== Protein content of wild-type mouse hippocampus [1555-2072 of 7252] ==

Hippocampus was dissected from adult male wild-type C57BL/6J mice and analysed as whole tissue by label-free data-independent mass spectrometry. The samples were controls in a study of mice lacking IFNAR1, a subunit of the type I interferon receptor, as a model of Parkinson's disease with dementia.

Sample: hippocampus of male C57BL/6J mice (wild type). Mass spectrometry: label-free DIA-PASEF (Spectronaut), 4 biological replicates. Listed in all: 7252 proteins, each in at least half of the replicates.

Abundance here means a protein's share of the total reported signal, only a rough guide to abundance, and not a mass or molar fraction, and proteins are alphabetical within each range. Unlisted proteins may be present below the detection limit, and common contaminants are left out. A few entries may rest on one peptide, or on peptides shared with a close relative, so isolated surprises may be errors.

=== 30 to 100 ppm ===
2900026A02Rik; Abcb7; Abcb8; Abce1; Abhd12; Abhd14b; Abhd6; Abi2; Ablim1.
Ablim2; Acad8; Acadm; Acadvl; Ace; Acot9; Acsf2; Acsl1; Acta1.
Actl6b; Acyp2; Adam23; Adcy1; Adss2; Agap3; Agfg1; Ago1; Agpat1.
Ahnak2; Alad; Aldh1a1; Aldh1b1; Aldh3a2; Aldh4a1; Amn1; Ampd2; Anxa3.
Ap3s2; Apex1; Api5; Apmap; Appl1; Appl2; Araf; Arcn1; Arglu1.
Arhgap35; Arhgap39; Arhgef7; Arl8b; Armc1; Arpin; Arrb1; Arsa; Asl.
Aspa; Asphd2; Atad3a; Atg3; Atg7; Atl2; Atp12a; Atp1a4; Atp6v1g1.
Atxn10; Atxn2l; Auh; Bag5; Bag6; Bax; Bbs7; Bles03; Bola2.
Brsk1; Btbd17; C2cd2l; Ca14; Ca4; Cab39; Cab39l; Cacna1a; Cacna1e.
Cacna2d3; Cacnb1; Cacnb4; Cacybp; Calu; Camk1d; Camk2n1; Capns1; Caprin1.
Cbs; Ccar2; Ccsap; Cdc42bpb; Cdipt; Chchd6; Chp1; Ckap5; Clasp1.
Clic6; Clip2; Clptm1; Cmtm4; Cntfr; Copb2; Copg1; Cops7a; Coq9.
Cotl1; Cpne1; Cpne4; Cpne7; Crkl; Crtc1; Cryl1; Cryz; Csnk1e.
Csnk1g1; Csnk2a2; Ctsa; Cttnbp2nl; Cuta; Cyb5r1; Cyb5r3; Cybrd1; Cygb.
Cyria; Cyth2; Czib; Dad1; Dag1; Dars1; Dazap1; Dbt; Dcps.
Ddx17; Dgkq; Dhrs1; Diras2; Dlgap3; Dnajb1; Dnajb2; Dpp10; Dpp3.
Dpy30; Dync1i2; Edem3; Eef1akmt1; Efr3b; Ehd1; Eif3f; Eif3g; Eif3i.
Eif3k; Eif3l; Eif4g1; Eif6; Elavl2; Emc1; Emc3; Emc4; Emd.
Eml2; Enpp2; Ephb1; Epn1; Epn2; Eps15l1; Erbb4; Erlin2; Etf1.
Ewsr1; Exog; Ezr; Faf2; Fahd1; Fahd2a; Faim2; Fam210a; Fam98a.
Farsa; Fbll1; Fdx2; Fga; Fhl1; Fkbp2; Fn3krp; Fubp1; Fundc2.
Fyn; Gabbr2; Gabrb1; Galm; Garem1; Gas7; Gatm; Gclc; Gclm.
Git2; Gm20498; Gm49486; Gm49601; Gmpr2; Gnas; Gng13; Gorasp2; Gpt.
Gria3; Grin2a; Grm3; Grpel1; Gsk3a; Gspt2; Gsta4; Gstz1; Gtf2b.
Gucy1a2; H3c1; Hacd3; Hadh; Hars2; Hcn4; Hgs; Hip1r; Hmgb3.
Hmox2; Hnrnph1; Hnrnpll; Hp1bp3; Hpx; Hsd17b4; Hsd17b8; Htt; Hycc2.
Iars1; Ilf2; Ilf3; Impact; Inpp1; Inpp4a; Inpp5j; Iqgap2; Isyna1.
Itfg1; Itpr1; Itsn2; Jpt1; Kcnj3; Kcnma1; Kcnq2; Kctd4; Khdrbs3.
Kif21a; Kit; Klc2; Kpna1; Kpna3; Kpna4; Krt18; Ksr1; Lactb.
Lamp5; Lbh; Limd2; Lmnb1; Lnpk; Lrp1; Lrpap1; Lrrc57; Lrrc59.
Lsm12; Lsm3; Lsm8; Lynx1; Lypla1; Lypla2; Macf1; Macrod2; Magoh/Magohb.
Maob; Map1s; Map7d1; Mapk8ip3; Mccc1; Mccc2; Mcee; Med17; Metap2.
Mff; Mmut; Mogs; Mpc1; Mras; Mrpl12; Mt1; Mthfd1; Mtmr1.
Mtnd4; Mtx1; Myl6b; Myo1d; Nagk; Naip1; Nbea; Nckipsd; Ndufa1.
Ndufaf2; Nedd8; Nfu1; Ngef; Nipsnap3b; Nkain4; Nlgn1; Nos1; Nrn1.
Nrxn1; Nt5m; Nudt21; Nutf2; Ogt; Osbpl1a; Ostc; P2rx7; Pa2g4.
Pacs1; Padi2; Pakap; Parp3; Pcdhga1; Pcnp; Pcyt2; Pdk2; Pdk3.
Pdpk1; Pfas; Pfdn6; Pgam2; Pgbd5; Pgm3; Phaf1; Pip4p2; Plaa.
Plbd2; Plcxd3; Pllp; Plpbp; Plxna1; Plxnb1; Pmm1; Pnp; Pnpo.
Ppil1; Ppp1r1b; Ppp2r2d; Ppp2r5c; Ppp4c; Ppt1; Prdx4; Prepl; Prickle2.
Prkaca; Prkar1b; Prodh; Prpf39; Prpsap2; Psma2; Psmb3; Psmc4; Psmd12.
Psmd7; Psme1; Pten; Ptgr2; Ptma; Ptpn1; Pycr2; Pyurf; Qars1.
Rab13; Rab23; Rab3gap1; Rabif; Rabl6; Rae1; Rap2b; Rars1; Rasa3.
Rbm12; Rbm27; Rbm3; Rcn2; Reep1; Reep2; Relch; Rftn2; Rgs7bp.
Rpl13a; Rpl30; Rpl37a; Rpl6; Rpl9; Rtcb; Rtn4r; Ruvbl1; Ryr2.
Safb2; Sar1a; Sarnp; Scamp3; Scarb2; Scp2; Sdc3; Sdcbp; Sec13.
Sec22b; Serpina1d; Serpina1e; Sez6l; Sf3b3; Sh3bgrl2; Sh3gl1; Sh3glb1; Shank1.
Shank2; Shisa6; Skt; Slc24a4; Slc25a13; Slc25a18; Slc25a51; Slirp; Smarcc1.
Smim15; Smpd3; Snrpd1; Snrpd2; Snrpd3; Snta1; Snx1; Snx2; Snx27.
Snx4; Sorbs1; Sorbs2; Spag9; Spata13; Sptb; Sptbn4; Srgap2; Srsf6.
Srsf7; Ssr4; Sst; Stim1; Stk32c; Strn3; Stt3a; Sub1; Sugt1.
Sumo2; Svip; Syt12; Syt3; Tbc1d14; Tbcb; Tceal3; Tecpr1; Tfcp2.
Tfg; Thumpd1; Tial1; Timm22; Timm29; Timm9; Tiprl; Tm9sf2; Tm9sf3.
Tmco1; Tmed10; Tmem160; Tmem35a; Tmem43; Tomm40; Tpd52; Tpm4; Trap1.
Trappc1; Trappc3; Trim9; Trnt1; Tsc22d3; Ttc39c; Txnrd1; U2af1; Uap1l1.
Ube2b; Ube2o; Ubl4a; Ubr4; Ufc1; Ufd1; Unc13b; Unc79; Uso1.
Vat1; Vbp1; Vcl; Vps45; Vta1; Wasl; Wdfy1; Wdr13; Wdr37.
Wdr48; Wdr77; Ythdf2; Zc2hc1a; Zyx.